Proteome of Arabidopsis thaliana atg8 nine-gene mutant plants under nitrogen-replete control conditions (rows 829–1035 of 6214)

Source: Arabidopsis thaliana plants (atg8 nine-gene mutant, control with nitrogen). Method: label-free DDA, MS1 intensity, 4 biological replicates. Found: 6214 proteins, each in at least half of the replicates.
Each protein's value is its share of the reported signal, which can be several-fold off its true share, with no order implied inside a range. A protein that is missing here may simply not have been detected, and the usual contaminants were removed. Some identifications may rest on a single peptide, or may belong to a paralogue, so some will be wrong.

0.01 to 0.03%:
- ABCE2 (ABC transporter E family member 2) [Q8LPJ4]
- ABCF1 (ABC transporter F family member 1) [Q9FJH6]
- ABCG36 (ABC transporter G family member 36) [Q9XIE2]
- accD (Acetyl-coenzyme A carboxylase carboxyl transferase subunit beta, chloroplastic) [P56765]
- ACLA-1 (ATP-citrate synthase alpha chain protein 1) [Q9SGY2]
- ACP4 (Acyl carrier protein 4, chloroplastic) [Q9SW21]
- ACR12 (ACT domain-containing protein ACR12) [Q9LZ23]
- AGT2 (Alanine--glyoxylate aminotransferase 2 homolog 1, mitochondrial) [Q940M2]
- AHASS1 (Acetolactate synthase small subunit 1, chloroplastic) [Q93YZ7]
- AKR2B (Ankyrin repeat domain-containing protein 2B) [Q29Q26]
- AKR4C8 (Aldo-keto reductase family 4 member C8) [O80944]
- ALDH6B2 (Methylmalonate-semialdehyde dehydrogenase [acylating], mitochondrial) [Q0WM29]
- APS4 (ATP sulfurylase 4, chloroplastic) [Q9S7D8]
- APX3 (L-ascorbate peroxidase 3) [Q42564]
- At1g01800 (NAD(P)-binding Rossmann-fold superfamily protein) [AT1G01800]
- At1g04420 (Aldo/keto reducatase family protein) [AT1G04420]
- At1g07750 (AT1G07750 protein) [AT1G07750]
- AT1G15820.1 (light harvesting complex photosystem II subunit 6)
- At1g30630 (Coatomer subunit epsilon-1) [Q9SA78]
- At1g56190 (Phosphoglycerate kinase 2, chloroplastic) [P50318]
- At1g63660 (GMP synthase [glutamine-hydrolyzing]) [AT1G63660]
- At1g66430 (Probable fructokinase-6, chloroplastic) [Q9C524]
- At1g76160 (SKU5 similar 5) [AT1G76160]
- At1g78830 (EP1-like glycoprotein 2) [Q9ZVA2]
- At2g10940 (At2g10940/F15K19.1) [AT2G10940]
- At2g18110 (Elongation factor 1-delta 2) [Q9SI20]
- At2g20360 (NADH dehydrogenase [ubiquinone] 1 alpha subcomplex subunit 9, mitochondrial) [Q9SK66]
- At2g34040 (Apoptosis inhibitory protein 5 (API5)) [AT2G34040]
- At2g36580 (Pyruvate kinase) [AT2G36580]
- At2g44050 (6,7-dimethyl-8-ribityllumazine synthase, chloroplastic) [O80575]
- At3g02200 (Eukaryotic translation initiation factor 3 subunit M) [AT3G02200]
- At3g04600 (Tryptophan--tRNA ligase, cytoplasmic) [Q9SR15]
- At3g05900 (Uncharacterized protein) [AT3G05900]
- At3g08030 (Uncharacterized protein At3g08030) [AT3G08030]
- At3g11400 (eukaryotic translation initiation factor 3G1) [AT3G11400]
- At3g12800 (Peroxisomal 2,4-dienoyl-CoA reductase [(3E)-enoyl-CoA-producing]) [Q9LTV6]
- At3g16530 (Lectin-like protein At3g16530) [Q9LK72]
- At3g18860 (Transducin family protein / WD-40 repeat family protein) [AT3G18860]
- At3g53180 (nodulin/glutamine synthase-like protein) [AT3G53180]
- At3g54440 (beta-galactosidase) [AT3G54440]
- At3g57890 (TBCC domain-containing protein 1) [AT3G57890]
- AT3G61540.1 (prolyl aminopeptidase 2)
- At4g09670 (Uncharacterized oxidoreductase At4g09670) [Q9SZ83]
- At4g13360 (3-hydroxyisobutyryl-CoA hydrolase-like protein 3, mitochondrial) [Q9T0K7]
- At4g21580 (Enoyl reductase (ER) domain-containing protein) [AT4G21580]
- At4g28440 (Uncharacterized protein At4g28440) [O49453]
- At5g03100 (F-box protein At5g03100) [Q501G5]
- At5g06110 (ZUOTIN-RELATED FACTOR 1b, gonidialess A/Zuotin related factor A2, gonidialess A/Zuotin related factor A1) [AT5G06110]
- At5g08300 (Succinate--CoA ligase [ADP-forming] subunit alpha-1, mitochondrial) [P68209]
- At5g12110 (Elongation factor 1-beta 1) [Q84WM9]
- At5g15610 (Uncharacterized protein At5g15610) [AT5G15610]
- At5g22580 (Stress-response A/B barrel domain-containing protein At5g22580) [Q9FK81]
- At5g24490 (30S ribosomal protein) [AT5G24490]
- AT5G41970.1
- At5g44320 (Eukaryotic translation initiation factor 3 subunit D) [AT5G44320]
- At5g53850 (Probable bifunctional methylthioribulose-1-phosphate dehydratase/enolase-phosphatase E1) [Q9FN41]
- AT5G60160.1 (M18 aspartyl aminopeptidase2)
- ATJ3 (Chaperone protein dnaJ 3) [Q94AW8]
- ATP1 (Probable pterin-4-alpha-carbinolamine dehydratase, chloroplastic) [Q9LU63]
- ATP4 (ATP synthase protein MI25) [Q04613]
- ATPD (ATP synthase subunit delta, chloroplastic) [Q9SSS9]
- AVP1 (Pyrophosphate-energized vacuolar membrane proton pump 1) [P31414]
- B''BETA (Serine/threonine protein phosphatase 2A regulatory subunit B''beta) [Q5QIT3]
- BETAB-AD (Beta-adaptin-like protein B) [Q9SUS3]
- BGLU44 (Beta-glucosidase 44) [Q9LV33]
- CAD7 (Cinnamyl alcohol dehydrogenase 7) [Q02971]
- CAND1 (Cullin-associated NEDD8-dissociated protein 1) [Q8L5Y6]
- CBSCBS2 (SNF1-related protein kinase regulatory subunit gamma-1-like) [Q9CAR3]
- CCaP2 (Cytosolic calcium-binding protein 2) [O65370]
- CCR4-6 (Carbon catabolite repressor protein 4 homolog 6) [Q8VYU4]
- CGS1 (Cystathionine gamma-synthase 1, chloroplastic) [P55217]
- CHLD (Magnesium-chelatase subunit ChlD, chloroplastic) [Q9SJE1]
- CHLH (Magnesium-chelatase subunit ChlH, chloroplastic) [Q9FNB0]
- CLPB3 (Chaperone protein ClpB3, chloroplastic) [Q9LF37]
- CLPR2 (ATP-dependent Clp protease proteolytic subunit-related protein 2, chloroplastic) [Q9XJ36]
- CLPR3 (ATP-dependent Clp protease proteolytic subunit-related protein 3, chloroplastic) [Q8L770]
- CLPT1 (ATP-dependent Clp protease ATP-binding subunit CLPT1, chloroplastic) [Q93WL3]
- CPN60B2 (Chaperonin 60 subunit beta 2, chloroplastic) [Q9LJE4]
- CYCLASE1 (Cyclase-like protein 1) [Q93V74]
- CYFBP (Fructose-1,6-bisphosphatase, cytosolic) [Q9MA79]
- CYOP (Probable cytosolic oligopeptidase A) [Q949P2]
- CYP19-3 (Peptidyl-prolyl cis-trans isomerase CYP19-3) [Q38867]
- CYP20-1 (Peptidyl-prolyl cis-trans isomerase CYP20-1) [Q9SP02]
- CYT1 (Mannose-1-phosphate guanylyltransferase 1) [O22287]
- DGR2 (Protein DUF642 L-GALACTONO-1,4-LACTONE-RESPONSIVE GENE 2) [Q94F20]
- DHS2 (Phospho-2-dehydro-3-deoxyheptonate aldolase 2, chloroplastic) [Q00218]
- DRP2A (Dynamin-2A) [Q9SE83]
- DXR (1-deoxy-D-xylulose 5-phosphate reductoisomerase, chloroplastic) [Q9XFS9]
- EMB1144 (Chorismate synthase, chloroplastic) [P57720]
- EMB2360 (Glutathione reductase, chloroplastic) [P42770]
- EMB3004 (Bifunctional 3-dehydroquinate dehydratase/shikimate dehydrogenase, chloroplastic) [Q9SQT8]
- ERD10 (Dehydrin ERD10) [P42759]
- ERF1-2 (Eukaryotic peptide chain release factor subunit 1-2) [Q9LPV8]
- F3H (Naringenin,2-oxoglutarate 3-dioxygenase) [Q9S818]
- FER4 (Ferritin-4, chloroplastic) [Q9S756]
- FIB2 (rRNA 2'-O-methyltransferase fibrillarin 2) [Q94AH9]
- FLA8 (Fasciclin-like arabinogalactan protein 8) [O22126]
- G6PD5 (Glucose-6-phosphate 1-dehydrogenase 5, cytoplasmic) [Q9LK23]
- GAMMACA2 (Gamma carbonic anhydrase 2, mitochondrial) [Q9C6B3]
- GATB (Glutamyl-tRNA(Gln) amidotransferase subunit B, chloroplastic/mitochondrial) [Q9FV81]
- GDH3 (Glycine cleavage system H protein 3, mitochondrial) [Q9LQL0]
- GER2 (Putative GDP-L-fucose synthase 2) [Q9LMU0]
- GLN1-1 (Glutamine synthetase cytosolic isozyme 1-1) [Q56WN1]
- GPX1 (Phospholipid hydroperoxide glutathione peroxidase 1, chloroplastic) [P52032]
- GPX6 (Probable phospholipid hydroperoxide glutathione peroxidase 6, mitochondrial) [O48646]
- GSA1 (Glutamate-1-semialdehyde 2,1-aminomutase 1, chloroplastic) [P42799]
- GSTU27 (Glutathione S-transferase U27) [Q9LZG7]
- GSTU5 (Glutathione S-transferase U5) [P46421]
- GSTZ1 (Glutathione S-transferase Z1) [Q9ZVQ3]
- GWD1 (Alpha-glucan water dikinase 1, chloroplastic) [Q9SAC6]
- HCF136 (Photosystem II stability/assembly factor HCF136, chloroplastic) [O82660]
- HEL (Hevein-like preproprotein) [P43082]
- HINT1 (Adenylylsulfatase HINT1) [Q8GUN2]
- HMGS (Hydroxymethylglutaryl-CoA synthase) [P54873]
- HOP2 (Hsp70-Hsp90 organizing protein 2) [Q5XEP2]
- HSP70-17 (Heat shock 70 kDa protein 17) [F4JMJ1]
- ILA (Protein ILITYHIA) [F4I893]
- IMPA1 (Importin subunit alpha-1) [Q96321]
- ISPH (4-hydroxy-3-methylbut-2-enyl diphosphate reductase, chloroplastic) [Q94B35]
- ISS1 (Aromatic aminotransferase ISS1) [Q9C969]
- JAL35 (Jacalin-related lectin 35) [O04309]
- KING1 (SNF1-related protein kinase regulatory subunit gamma-1) [Q8LBB2]
- LAP2 (Leucine aminopeptidase 2, chloroplastic) [Q944P7]
- LHCA3 (Photosystem I chlorophyll a/b-binding protein 3-1, chloroplastic) [Q9SY97]
- LKHA4 (Leucine aminopeptidase) [Q9FY49]
- LTP5 (Non-specific lipid-transfer protein 5) [Q9XFS7]
- MIRO1 (Mitochondrial Rho GTPase 1) [Q8RXF8]
- MRF1 (MA3 DOMAIN-CONTAINING TRANSLATION REGULATORY FACTOR 1) [Q94BR1]
- MVD1 (Diphosphomevalonate decarboxylase MVD1, peroxisomal) [O23722]
- NAP1;1 (Nucleosome assembly protein 1;1) [Q9SZI2]
- NLP3 (Omega-amidase, chloroplastic) [Q8RUF8]
- NQR (NADPH:quinone oxidoreductase) [Q9LK88]
- NUCL1 (Nucleolin 1) [Q9FVQ1]
- OASC (Cysteine synthase, mitochondrial) [Q43725]
- OVA9 (Glutamine--tRNA ligase, cytoplasmic) [Q8W4F3]
- P67 (Pentatricopeptide repeat-containing protein At4g16390, chloroplastic) [Q8GWE0]
- PER45 (Peroxidase 45) [Q96522]
- PEX11D (Peroxisomal membrane protein 11D) [O80845]
- PFK5 (ATP-dependent 6-phosphofructokinase 5, chloroplastic) [Q8VYN6]
- PFP-ALPHA2 (Pyrophosphate--fructose 6-phosphate 1-phosphotransferase subunit alpha 2) [Q9C9K3]
- PHOS32 (Universal stress protein PHOS32) [Q8VYN9]
- PHS2 (Alpha-glucan phosphorylase 2, cytosolic) [Q9SD76]
- PIP1-2 (Aquaporin PIP1-2) [Q06611]
- PP2A4 (Serine/threonine-protein phosphatase PP2A-4 catalytic subunit) [P48578]
- PP2AA3 (Serine/threonine-protein phosphatase 2A 65 kDa regulatory subunit A gamma isoform) [Q38951]
- PPA1 (Soluble inorganic pyrophosphatase 1) [Q93V56]
- PPDK (Pyruvate, phosphate dikinase 1, chloroplastic) [O23404]
- psaD1 (Photosystem I reaction center subunit II-1, chloroplastic) [Q9S7H1]
- PSAF (Photosystem I reaction center subunit III, chloroplastic) [Q9SHE8]
- PSAN (Photosystem I reaction center subunit N, chloroplastic) [P49107]
- psbB (Photosystem II CP47 reaction center protein) [P56777]
- PSL5 (Probable glucan 1,3-alpha-glucosidase) [Q9FN05]
- RABA1B (Ras-related protein RABA1b) [Q39222]
- RAD23D (Ubiquitin receptor RAD23d) [Q84L30]
- RAF1.2 (Rubisco accumulation factor 1.2, chloroplastic) [Q9SR19]
- RANBP1A (Ran-binding protein 1 homolog a) [Q9LMK7]
- RBG2 (Glycine-rich RNA-binding protein 2, mitochondrial) [Q9SVM8]
- RCE1 (NEDD8-conjugating enzyme Ubc12) [Q9SDY5]
- RD21A (Cysteine proteinase RD21A) [P43297]
- RH11 (DEAD-box ATP-dependent RNA helicase 11) [Q8LA13]
- RNJ (Ribonuclease J) [Q84W56]
- RPL17 (Large ribosomal subunit protein bL17c) [Q9M385]
- RPL19A (Large ribosomal subunit protein eL19x) [Q9SRX2]
- RPL19C (Large ribosomal subunit protein eL19y) [P49693]
- RPL21 (Large ribosomal subunit protein bL21c) [P51412]
- RPL22C (Large ribosomal subunit protein eL22y) [Q9FE58]
- RPL24 (Large ribosomal subunit protein uL24c) [P92959]
- RPL24B (Large ribosomal subunit protein eL24y) [P38666]
- RPL27 (Large ribosomal subunit protein bL27c) [Q9FLN4]
- RPL31 (Large ribosomal subunit protein bL31c) [Q9FWS4]
- RPL32B (Large ribosomal subunit protein eL32y) [Q9FHG2]
- RPL35D (Large ribosomal subunit protein uL29w) [Q9LZ41]
- RPL36C (Large ribosomal subunit protein eL36x) [Q9LZ57]
- RPN10 (26S proteasome non-ATPase regulatory subunit 4 homolog) [P55034]
- RPN2 (Dolichyl-diphosphooligosaccharide--protein glycosyltransferase subunit 2) [Q93Z16]
- RPN8A (26S proteasome non-ATPase regulatory subunit 7 homolog A) [O24412]
- RPS10B (Small ribosomal subunit protein eS10y) [Q9FFS8]
- RPS11C (Small ribosomal subunit protein uS17x) [P42733]
- RPS17 (Small ribosomal subunit protein uS17c) [P16180]
- rps18 (Small ribosomal subunit protein bS18c) [P56807]
- rps19 (Small ribosomal subunit protein uS19c) [P56808]
- RPS3C (Small ribosomal subunit protein uS3x) [Q9FJA6]
- RPS7B (Small ribosomal subunit protein eS7y) [Q9M885]
- RPS9 (Small ribosomal subunit protein uS9c) [Q9XJ27]
- SAHH2 (Adenosylhomocysteinase 2) [Q9LK36]
- SEC23F (Protein transport protein SEC23 F) [Q8VXX0]
- SEC24A (Protein transport protein SEC24 A) [Q9SFU0]
- SGT1B (Protein SGT1 homolog B) [Q9SUT5]
- SOX (Sulfite oxidase) [Q9S850]
- SPDSYN2 (Spermidine synthase 2) [O48661]
- SPS1 (Sucrose-phosphate synthase 1) [Q94BT0]
- SSU1 (3-isopropylmalate dehydratase small subunit 1) [Q9ZW85]
- SSU3 (3-isopropylmalate dehydratase small subunit 3) [Q9LYT7]
- TIF3H1 (Eukaryotic translation initiation factor 3 subunit H) [Q9C5Z2]
- TIF3K1 (Eukaryotic translation initiation factor 3 subunit K) [Q9SZA3]
- TIF4A-3 (Eukaryotic initiation factor 4A-3) [Q9CAI7]
- TUBB6 (Tubulin beta-6 chain) [P29514]
- UBC36 (Ubiquitin-conjugating enzyme E2 36) [Q9FZ48]
- UGT74B1 (UDP-glycosyltransferase 74B1) [O48676]
- UGT75D1 (UDP-glycosyltransferase 75D1) [O23406]
- UGT88A1 (UDP-glycosyltransferase 88A1) [Q9LK73]
- VDAC2 (Mitochondrial outer membrane protein porin 2) [Q9FJX3]
- VHA-a3 (V-type proton ATPase subunit a3) [Q8W4S4]
- VHA-G1 (V-type proton ATPase subunit G1) [O82628]
- VHA-H (V-type proton ATPase subunit H) [Q9LX65]
- XPO1 (Protein EXPORTIN 1A) [Q9SMV6]
- YCF54 (Protein YCF54, chloroplastic) [Q9LVM3]